Leaf proteome of the Passiflora edulis × P. setacea hybrid 72 hours after CABMV inoculation (rows 1–231 of 463)

This interspecific passion fruit hybrid comes from a cross between susceptible Passiflora edulis and P. setacea, a species described as resistant to cowpea aphid-borne mosaic virus (CABMV). CABMV is an aphid-transmitted potyvirus and the main cause of passion fruit woodiness. Leaves were harvested 72 hours after virus inoculation, and proteins were identified against sequences of poplar (Populus trichocarpa), a relative in the same plant order.

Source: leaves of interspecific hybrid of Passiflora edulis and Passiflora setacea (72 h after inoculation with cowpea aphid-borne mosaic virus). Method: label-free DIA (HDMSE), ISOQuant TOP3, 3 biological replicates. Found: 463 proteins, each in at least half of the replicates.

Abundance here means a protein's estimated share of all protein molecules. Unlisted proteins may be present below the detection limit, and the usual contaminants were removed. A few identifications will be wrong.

| gene | name | amount (%) | detected in |
| --- | --- | --- | --- |
| rbcL | Ribulose bisphosphate carboxylase large chain | 5.4 | 3/3 |
| POPTR_011G079500v3 | Chlorophyll a-b binding protein, chloroplastic | 2.4 | 3/3 |
| POPTR_010G200500v3 | Uncharacterized protein | 2 | 3/3 |
| POPTR_014G165100v3 | Chlorophyll a-b binding protein, chloroplastic | 2 | 3/3 |
| psaC | Photosystem I iron-sulfur center | 1.9 | 3/3 |
| POPTR_019G038200v3 | Uncharacterized protein | 1.7 | 3/3 |
| psbD | Photosystem II D2 protein | 1.5 | 3/3 |
| POPTR_005G251600v3 | Catalase | 1.4 | 3/3 |
| POPTR_007G033700v3 | Uncharacterized protein | 1.3 | 3/3 |
| POPTR_008G171200v3 | Uncharacterized protein | 1.3 | 3/3 |
| POPTR_013G142800v3 | ATP synthase subunit alpha, mitochondrial | 1.3 | 3/3 |
| psbC | Photosystem II CP43 reaction center protein | 1.2 | 3/3 |
| POPTR_007G015500v3 | Fructose-bisphosphate aldolase | 1.2 | 3/3 |
| atpB | ATP synthase subunit beta, chloroplastic | 1.2 | 3/3 |
| POPTR_010G171500v3 | Phosphoglycerate kinase | 1.2 | 3/3 |
| POPTR_014G172400v3 | Chlorophyll a-b binding protein, chloroplastic | 1.1 | 3/3 |
| POPTR_005G130400v3 | Uncharacterized protein | 1 | 3/3 |
| psaB | Photosystem I P700 chlorophyll a apoprotein A2 | 0.96 | 3/3 |
| psbB | Photosystem II CP47 reaction center protein | 0.93 | 3/3 |
| POPTR_001G309500v3 | Uncharacterized protein | 0.88 | 3/3 |
| A9PAB9 | thioredoxin-dependent peroxiredoxin | 0.87 | 3/3 |
| POPTR_002G189300v3 | Chlorophyll a-b binding protein, chloroplastic | 0.83 | 3/3 |
| POPTR_013G061800v3 | Uncharacterized protein | 0.81 | 3/3 |
| POPTR_008G058500v3 | Ribulose bisphosphate carboxylase/oxygenase activase, chloroplastic | 0.81 | 3/3 |
| POPTR_002G055700v3 | 23 kDa subunit of oxygen evolving system of photosystem II | 0.8 | 3/3 |
| POPTR_005G112900v3 | Ferredoxin--NADP reductase, chloroplastic | 0.79 | 3/3 |
| POPTR_013G102100v3 | Glutaredoxin-dependent peroxiredoxin | 0.76 | 3/3 |
| POPTR_012G088200v3 | Cell division cycle protein 48 homolog | 0.76 | 3/3 |
| POPTR_013G007000v3 | Uncharacterized protein | 0.75 | 3/3 |
| POPTR_001G110200v3 | Elongation factor Tu | 0.74 | 3/3 |
| POPTR_015G080600v3 | Cell division cycle protein 48 homolog | 0.74 | 3/3 |
| POPTR_008G084500v3 | Phosphoglycerate kinase | 0.72 | 3/3 |
| psbA | Photosystem II protein D1 | 0.7 | 3/3 |
| POPTR_010G071000v3 | Malate dehydrogenase | 0.69 | 3/3 |
| POPTR_006G165700v3 | Fructose-bisphosphate aldolase | 0.69 | 3/3 |
| POPTR_010G218700v3 | Elongation factor 1-alpha | 0.69 | 3/3 |
| POPTR_018G086700v3 | Malic enzyme | 0.63 | 3/3 |
| A9PI11 | Photosystem I reaction center subunit II, chloroplastic | 0.62 | 3/3 |
| POPTR_009G015400v3 | Uncharacterized protein | 0.62 | 3/3 |
| POPTR_001G335800v3 | Glyceraldehyde-3-phosphate dehydrogenase | 0.59 | 3/3 |
| POPTR_015G110000v3 | Clp R domain-containing protein | 0.59 | 3/3 |
| POPTR_007G069600v3 | Uncharacterized protein | 0.59 | 3/3 |
| POPTR_010G116600v3 | ATP synthase subunit beta | 0.58 | 3/3 |
| POPTR_006G116800v3 | phosphopyruvate hydratase | 0.58 | 3/3 |
| POPTR_005G154600v3 | ATP synthase subunit alpha | 0.58 | 3/3 |
| POPTR_010G029100v3 | Glutamine synthetase | 0.56 | 3/3 |
| POPTR_013G135500v3 | NADPH-protochlorophyllide oxidoreductase | 0.56 | 3/3 |
| POPTR_0274s002001g | S-adenosylmethionine synthase | 0.54 | 3/3 |
| POPTR_008G042700v3 | Uncharacterized protein | 0.53 | 3/3 |
| POPTR_009G085100v3 | Tubulin alpha chain | 0.53 | 3/3 |
| POPTR_001G002500v3 | RuBisCO large subunit-binding protein subunit beta, chloroplastic | 0.52 | 3/3 |
| POPTR_004G182000v3 | Chitin-binding type-1 domain-containing protein | 0.51 | 3/3 |
| POPTR_009G130100v3 | Peptidyl-prolyl cis-trans isomerase | 0.49 | 3/3 |
| POPTR_006G130900v3 | Elongation factor 1-alpha | 0.49 | 3/3 |
| POPTR_007G071300v3 | Photosystem II stability/assembly factor | 0.49 | 3/3 |
| POPTR_002G021500v3 | Peptidyl-prolyl cis-trans isomerase | 0.45 | 3/3 |
| POPTR_001G046600v3 | 40S ribosomal protein S12 | 0.45 | 3/3 |
| POPTR_018G020600v3 | NADP-dependent glyceraldehyde-3-phosphate dehydrogenase | 0.44 | 3/3 |
| POPTR_013G004100v3 | S-adenosylmethionine synthase | 0.43 | 3/3 |
| POPTR_003G222400v3 | Uncharacterized protein | 0.43 | 3/3 |
| POPTR_014G068200v3 | Uncharacterized protein | 0.42 | 3/3 |
| A9PF03 | Glyceraldehyde-3-phosphate dehydrogenase | 0.42 | 3/3 |
| TUB15 | Beta-tubulin | 0.4 | 3/3 |
| POPTR_004G213400v3 | RuBisCO large subunit-binding protein subunit alpha | 0.39 | 3/3 |
| POPTR_006G229300v3 | Glycine cleavage system P protein | 0.39 | 3/3 |
| THI1 | Thiamine thiazole synthase, chloroplastic | 0.39 | 3/3 |
| POPTR_015G101100v3 | glutamate-1-semialdehyde 2,1-aminomutase | 0.38 | 3/3 |
| POPTR_001G081500v3 | Photosystem I reaction center subunit III | 0.37 | 3/3 |
| POPTR_019G063100v3 | Chlorophyll a-b binding protein, chloroplastic | 0.37 | 3/3 |
| POPTR_015G032600v3 | EF-hand domain-containing protein | 0.37 | 3/3 |
| POPTR_002G146300v3 | transketolase | 0.36 | 3/3 |
| POPTR_013G056800v3 | Tubulin alpha chain | 0.36 | 3/3 |
| POPTR_016G086500v3 | Uncharacterized protein | 0.35 | 3/3 |
| POPTR_008G054000v3 | Uncharacterized protein | 0.34 | 3/3 |
| atp1 | ATP synthase subunit alpha | 0.34 | 3/3 |
| POPTR_018G145200v3 | Ribosomal protein L12 | 0.34 | 3/3 |
| POPTR_006G250300v3 | GTP-binding nuclear protein | 0.34 | 3/3 |
| POPTR_013G009500v3 | Uncharacterized protein | 0.33 | 3/3 |
| POPTR_006G137500v3 | Peroxiredoxin Q, chloroplastic | 0.32 | 3/3 |
| POPTR_010G153500v3 | S-adenosylmethionine synthase | 0.31 | 3/3 |
| POPTR_002G083500v3 | Photosystem II 22 kDa protein, chloroplastic | 0.31 | 3/3 |
| POPTR_002G053000v3 | NAD-dependent epimerase/dehydratase domain-containing protein | 0.3 | 3/3 |
| POPTR_010G045100v3 | Aminotransferase class I/classII large domain-containing protein | 0.3 | 3/3 |
| POPTR_003G220300v3 | Tubulin alpha chain | 0.3 | 3/3 |
| POPTR_010G136800v3 | Uncharacterized protein | 0.3 | 3/3 |
| POPTR_010G193300v3 | Sedoheptulose-1,7-bisphosphatase, chloroplastic | 0.3 | 3/3 |
| POPTR_003G195500v3 | Peptidase A1 domain-containing protein | 0.3 | 3/3 |
| POPTR_004G208100v3 | Uncharacterized protein | 0.28 | 3/3 |
| POPTR_001G348900v3 | Carbonic anhydrase | 0.28 | 3/3 |
| POPTR_005G040700v3 | Histone H2A | 0.28 | 3/3 |
| psaA | Photosystem I P700 chlorophyll a apoprotein A1 | 0.28 | 3/3 |
| POPTR_004G102500v3 | Uncharacterized protein | 0.27 | 3/3 |
| SuSy1 | Sucrose synthase | 0.27 | 3/3 |
| POPTR_001G407100v3 | Chlorophyll a-b binding protein, chloroplastic | 0.26 | 3/3 |
| POPTR_001G104600v3 | Tubulin beta chain | 0.26 | 3/3 |
| POPTR_011G162500v3 | Tubulin beta chain | 0.26 | 3/3 |
| POPTR_004G162400v3 | Fructose-bisphosphate aldolase | 0.26 | 3/3 |
| POPTR_005G100400v3 | Catalase | 0.25 | 3/3 |
| POPTR_010G254700v3 | Uncharacterized protein | 0.25 | 3/3 |
| POPTR_004G196500v3 | Uncharacterized protein | 0.25 | 3/3 |
| POPTR_002G185200v3 | Peptidyl-prolyl cis-trans isomerase | 0.25 | 3/3 |
| POPTR_008G041000v3 | Chlorophyll a-b binding protein, chloroplastic | 0.25 | 3/3 |
| POPTR_0022s00530g | Stromal 70 kDa heat shock-related family protein | 0.25 | 3/3 |
| POPTR_006G099500v3 | Chlorophyll a-b binding protein, chloroplastic | 0.25 | 3/3 |
| petA | Cytochrome f | 0.24 | 3/3 |
| POPTR_009G047700v3 | alanine--glyoxylate transaminase | 0.24 | 3/3 |
| A9PCX3 | Serine hydroxymethyltransferase | 0.24 | 3/3 |
| POPTR_003G043700v3 | RNA helicase | 0.24 | 3/3 |
| POPTR_018G084800v3 | Lactoylglutathione lyase | 0.24 | 3/3 |
| POPTR_005G010300v3 | Uncharacterized protein | 0.24 | 3/3 |
| POPTR_002G141700v3 | Malate dehydrogenase | 0.24 | 3/3 |
| POPTR_011G122400v3 | NADPH-protochlorophyllide oxidoreductase | 0.24 | 3/3 |
| POPTR_007G057200v3 | Ferredoxin--NADP reductase, chloroplastic | 0.24 | 3/3 |
| POPTR_010G191200v3 | 60S acidic ribosomal protein P0 | 0.24 | 3/3 |
| POPTR_013G018000v3 | Uncharacterized protein | 0.24 | 3/3 |
| POPTR_003G143600v3 | Uncharacterized protein | 0.24 | 3/3 |
| POPTR_013G161500v3 | CBS domain-containing protein | 0.24 | 3/3 |
| A9PGD4 | Chlorophyll a-b binding protein, chloroplastic | 0.23 | 3/3 |
| POPTR_001G403300v3 | NADPH-protochlorophyllide oxidoreductase | 0.23 | 3/3 |
| POPTR_004G224400v3 | Uncharacterized protein | 0.22 | 3/3 |
| POPTR_005G206700v3 | Uncharacterized protein | 0.22 | 3/3 |
| POPTR_0021s00380g | Aminomethyltransferase | 0.22 | 3/3 |
| POPTR_001G134000v3 | Phosphoribulokinase | 0.22 | 3/3 |
| POPTR_001G471900v3 | Photosystem I reaction center subunit V, chloroplastic | 0.22 | 3/3 |
| POPTR_008G126600v3 | Uncharacterized protein | 0.22 | 3/3 |
| POPTR_012G103000v3 | Uncharacterized protein | 0.22 | 3/3 |
| POPTR_001G015500v3 | Lipoxygenase | 0.22 | 3/3 |
| POPTR_011G063400v3 | Mg-protoporphyrin IX chelatase | 0.22 | 3/3 |
| POPTR_014G140500v3 | Glyceraldehyde-3-phosphate dehydrogenase | 0.21 | 3/3 |
| POPTR_008G005000v3 | V-type proton ATPase catalytic subunit A | 0.21 | 3/3 |
| POPTR_006G086800v3 | NAD(P)-binding domain-containing protein | 0.21 | 3/3 |
| A9PHQ2 | Clp R domain-containing protein | 0.21 | 3/3 |
| POPTR_003G204600v3 | ADP/ATP translocase | 0.2 | 3/3 |
| POPTR_008G002900v3 | Serine hydroxymethyltransferase | 0.2 | 3/3 |
| POPTR_001G394400v3 | (S)-2-hydroxy-acid oxidase | 0.2 | 3/3 |
| POPTR_004G073600v3 | Histidine kinase/HSP90-like ATPase domain-containing protein | 0.2 | 3/3 |
| POPTR_011G096300v3 | Malate dehydrogenase | 0.2 | 3/3 |
| POPTR_002G007100v3 | Glyceraldehyde-3-phosphate dehydrogenase | 0.19 | 3/3 |
| POPTR_016G106900v3 | fructose-bisphosphatase | 0.19 | 3/3 |
| POPTR_009G137800v3 | Vacuolar proton pump subunit B | 0.19 | 3/3 |
| POPTR_001G466000v3 | Uncharacterized protein | 0.19 | 3/3 |
| POPTR_002G009800v3 | Catalase | 0.19 | 3/3 |
| POPTR_008G084400v3 | Phosphoglycerate kinase | 0.19 | 3/3 |
| POPTR_015G131100v3 | Uncharacterized protein | 0.19 | 3/3 |
| POPTR_011G023900v3 | Uncharacterized protein | 0.18 | 3/3 |
| POPTR_008G056300v3 | Uncharacterized protein | 0.18 | 3/3 |
| POPTR_011G165000v3 | Fructose-bisphosphate aldolase | 0.18 | 3/3 |
| POPTR_019G042600v3 | Uncharacterized protein | 0.18 | 3/3 |
| POPTR_001G087500v3 | Uncharacterized protein | 0.18 | 3/3 |
| POPTR_007G065700v3 | Uncharacterized protein | 0.18 | 3/3 |
| POPTR_004G009600v3 | Aminomethyltransferase | 0.18 | 3/3 |
| POPTR_014G139500v3 | AAA+ ATPase domain-containing protein | 0.18 | 3/3 |
| POPTR_006G114800v3 | Uncharacterized protein | 0.18 | 3/3 |
| POPTR_009G009300v3 | Uncharacterized protein | 0.17 | 3/3 |
| POPTR_015G041300v3 | Glycoside hydrolase | 0.17 | 3/3 |
| POPTR_016G036900v3 | Uncharacterized protein | 0.17 | 3/3 |
| POPTR_001G034400v3 | NAC-A/B domain-containing protein | 0.16 | 3/3 |
| POPTR_001G244800v3 | NAD(P)-binding domain-containing protein | 0.16 | 3/3 |
| POPTR_016G003400v3 | Uncharacterized protein | 0.16 | 3/3 |
| POPTR_005G123900v3 | Succinate dehydrogenase [ubiquinone] flavoprotein subunit, mitochondrial | 0.16 | 3/3 |
| A9PC77 | 40S ribosomal protein SA | 0.16 | 3/3 |
| POPTR_012G129300v3 | phosphopyruvate hydratase | 0.16 | 3/3 |
| POPTR_003G052500v3 | Photosystem I reaction center subunit VI | 0.16 | 3/3 |
| POPTR_017G059400v3 | Adenosylhomocysteinase | 0.16 | 3/3 |
| POPTR_001G069100v3 | 40S ribosomal protein S27 | 0.16 | 2/3 |
| POPTR_005G053000v3 | Uncharacterized protein | 0.16 | 3/3 |
| POPTR_0018s14250g | Biotin carboxylase 2, chloroplastic | 0.16 | 3/3 |
| POPTR_015G038800v3 | Tubulin beta chain | 0.16 | 3/3 |
| A9PGH7 | NADP-dependent glyceraldehyde-3-phosphate dehydrogenase | 0.15 | 3/3 |
| POPTR_009G056900v3 | 40S ribosomal protein S8 | 0.15 | 3/3 |
| POPTR_005G115300v3 | Histone H4 | 0.15 | 3/3 |
| POPTR_001G056700v3 | Chlorophyll a-b binding protein, chloroplastic | 0.15 | 3/3 |
| POPTR_008G179300v3 | Glyceraldehyde-3-phosphate dehydrogenase | 0.14 | 3/3 |
| POPTR_015G041600v3 | Uncharacterized protein | 0.14 | 3/3 |
| POPTR_004G031500v3 | 16 kDa subunit of oxygen evolving system of photosystem II | 0.14 | 3/3 |
| POPTR_014G153400v3 | Aconitate hydratase | 0.13 | 3/3 |
| POPTR_010G125800v3 | Galactose mutarotase N-terminal barrel domain-containing protein | 0.13 | 3/3 |
| POPTR_013G040600v3 | NAD-dependent epimerase/dehydratase domain-containing protein | 0.13 | 3/3 |
| POPTR_003G099400v3 | Phosphoribulokinase | 0.13 | 3/3 |
| POPTR_002G082100v3 | Uncharacterized protein | 0.13 | 3/3 |
| POPTR_012G068800v3 | Geranylgeranyl diphosphate reductase, chloroplastic | 0.13 | 3/3 |
| POPTR_009G082100v3 | Uncharacterized protein | 0.13 | 3/3 |
| POPTR_009G081600v3 | Malate dehydrogenase | 0.13 | 3/3 |
| POPTR_018G022200v3 | Aspartate aminotransferase | 0.13 | 3/3 |
| POPTR_010G089400v3 | Uncharacterized protein | 0.13 | 3/3 |
| POPTR_005G209500v3 | NAD-dependent epimerase/dehydratase domain-containing protein | 0.13 | 3/3 |
| A9PEY8 | Carbonic anhydrase | 0.12 | 3/3 |
| POPTR_016G109300v3 | Tubulin beta chain | 0.12 | 3/3 |
| POPTR_002G252900v3 | Uncharacterized protein | 0.12 | 3/3 |
| POPTR_017G102000v3 | malate dehydrogenase | 0.12 | 3/3 |
| POPTR_008G166800v3 | Malate dehydrogenase | 0.12 | 3/3 |
| POPTR_016G136100v3 | Uncharacterized protein | 0.12 | 3/3 |
| POPTR_013G148900v3 | Cytochrome b6-f complex iron-sulfur subunit | 0.12 | 3/3 |
| A9PEG0 | allene-oxide cyclase | 0.12 | 3/3 |
| POPTR_005G241100v3 | Uncharacterized protein | 0.11 | 3/3 |
| POPTR_005G186800v3 | Thioredoxin domain-containing protein | 0.11 | 3/3 |
| POPTR_003G046200v3 | Pectin acetylesterase | 0.11 | 3/3 |
| POPTR_013G002200v3 | Uncharacterized protein | 0.11 | 3/3 |
| POPTR_015G147300v3 | Uncharacterized protein | 0.11 | 3/3 |
| POPTR_010G253500v3 | V-type proton ATPase catalytic subunit A | 0.11 | 3/3 |
| POPTR_018G049100v3 | Uncharacterized protein | 0.11 | 3/3 |
| POPTR_015G007100v3 | Uncharacterized protein | 0.11 | 3/3 |
| POPTR_011G113500v3 | Uncharacterized protein | 0.11 | 3/3 |
| POPTR_018G027600v3 | Uncharacterized protein | 0.11 | 3/3 |
| POPTR_007G142400v3 | Enoyl reductase (ER) domain-containing protein | 0.11 | 3/3 |
| POPTR_002G013700v3 | Uncharacterized protein | 0.11 | 3/3 |
| POPTR_016G091600v3 | Cell division cycle protein 48 homolog | 0.11 | 3/3 |
| POPTR_006G123200v3 | S-adenosylmethionine synthase | 0.11 | 3/3 |
| POPTR_001G320500v3 | Uncharacterized protein | 0.11 | 3/3 |
| POPTR_014G171800v3 | Glucose-1-phosphate adenylyltransferase | 0.11 | 3/3 |
| POPTR_006G138600v3 | 20 kDa chaperonin, chloroplastic | 0.1 | 3/3 |
| POPTR_009G125100v3 | Uncharacterized protein | 0.1 | 3/3 |
| POPTR_014G071700v3 | Uncharacterized protein | 0.1 | 3/3 |
| POPTR_013G127800v3 | Cysteine synthase | 0.097 | 3/3 |
| POPTR_001G015400v3 | Lipoxygenase | 0.097 | 3/3 |
| POPTR_017G072800v3 | Uncharacterized protein | 0.096 | 3/3 |
| POPTR_014G032900v3 | MPN domain-containing protein | 0.096 | 3/3 |
| POPTR_019G048900v3 | Uroporphyrinogen decarboxylase | 0.095 | 3/3 |
| POPTR_009G031200v3 | Uncharacterized protein | 0.094 | 3/3 |
| POPTR_009G040200v3 | Tubulin beta chain | 0.094 | 3/3 |
| TUB16 | Beta-tubulin | 0.093 | 3/3 |
| POPTR_002G033900v3 | Proteasome subunit alpha type | 0.093 | 3/3 |
| POPTR_012G095300v3 | adenylate kinase | 0.093 | 3/3 |
| POPTR_008G100800v3 | Dihydrolipoyl dehydrogenase | 0.092 | 3/3 |
| POPTR_005G098100v3 | Tr-type G domain-containing protein | 0.091 | 3/3 |
| POPTR_007G026400v3 | Succinate dehydrogenase [ubiquinone] flavoprotein subunit, mitochondrial | 0.09 | 3/3 |
| POPTR_004G168000v3 | Uncharacterized protein | 0.089 | 3/3 |
| POPTR_010G055400v3 | Glyceraldehyde-3-phosphate dehydrogenase | 0.088 | 3/3 |
| POPTR_002G239700v3 | Photosystem I reaction center subunit XI, chloroplastic | 0.088 | 3/3 |
| POPTR_010G224300v3 | Uncharacterized protein | 0.087 | 3/3 |
| POPTR_011G052700v3 | Ketol-acid reductoisomerase | 0.086 | 3/3 |

Chloroplast proteins dominate the list: RuBisCO, light-harvesting chlorophyll a-b binding proteins, photosystem reaction-centre subunits and ferredoxin-NADP reductase. Catalase and peroxiredoxins, which remove hydrogen peroxide, sit near the top. Protein names and codes are those of the matched poplar homologues.